## Hephaestus, isoform Y (heph) in Drosophila melanogaster

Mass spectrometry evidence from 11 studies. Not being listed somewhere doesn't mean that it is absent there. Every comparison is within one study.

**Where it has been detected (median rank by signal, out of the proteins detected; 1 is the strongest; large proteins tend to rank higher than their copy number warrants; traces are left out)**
testis: #240 of 5700 (1 study)
prepupa: #1500 of 6900 (1 study)
head: #1700 of 5300 (3 studies, 1600 to 2600)
larva: #2700 of 5100 (2 studies)

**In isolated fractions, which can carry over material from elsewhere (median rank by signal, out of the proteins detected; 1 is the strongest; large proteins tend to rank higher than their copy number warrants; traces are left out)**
embryo, nucleus: #540 of 3600 (1 study)

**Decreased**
Lsp2 knockdown vs control — Drosophila melanogaster prepupae — 2x (n=6)

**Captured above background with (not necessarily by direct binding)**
Golgi Mgat2-TurboID vs cytosolic V5-TurboID labeling — NeutrAvidin pull-downs of biotinylated proteins from fat body of Drosophila melanogaster larvae 6 h after wing imaginal disc ablation — 5x (n=3)
ER BirA*G3-ER vs cytosolic V5-TurboID labeling — NeutrAvidin pull-downs of biotinylated proteins from fat body of Drosophila melanogaster larvae 6 h after wing imaginal disc ablation — 6.2x (n=3)
meta-loop anchor L34_A39 DNA vs control DNA pull-down — DNA pull-downs of in vitro assembled chromatin from Drosophila melanogaster embryo extract incubated with adult head nuclear extract — 2.1x (n=3)
Hrp48-GFP pull-down vs GFP alone — anti-GFP pull-downs from ovaries of transgenic Drosophila melanogaster flies — quantified only in Hrp48 (n=3)

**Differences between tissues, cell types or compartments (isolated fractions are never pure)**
jump muscle vs flight muscle — Drosophila melanogaster — 13x higher (n=2)